## Sus scrofa Protein FAM221A (FAM221A)

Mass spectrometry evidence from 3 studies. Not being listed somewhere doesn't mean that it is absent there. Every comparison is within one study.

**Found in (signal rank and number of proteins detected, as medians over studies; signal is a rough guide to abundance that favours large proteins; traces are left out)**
- pancreas [rank 4300 of 6900 (1 study)]
- pituitary gland [rank 4300 of 6400 (1 study)]
- pancreatic ductal organoids [rank 5600 of 8300 (1 study)]